== GLYMA_20G164700 (GH18 domain-containing protein), Glycine max ==

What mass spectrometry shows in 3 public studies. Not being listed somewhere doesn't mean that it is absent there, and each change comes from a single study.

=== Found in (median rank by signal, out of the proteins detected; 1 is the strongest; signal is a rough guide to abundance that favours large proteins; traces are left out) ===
- tofu [no. 170 of 1300 (1 study)]
- tempeh (microbial community with Glycine max) [no. 170 of 1100 (1 study)]
- soy milk [no. 69 of 160 (1 study)]
- miso (microbial community with Glycine max) [no. 270 of 1200 (1 study)]
- radicle [no. 1900 of 3100 (1 study)]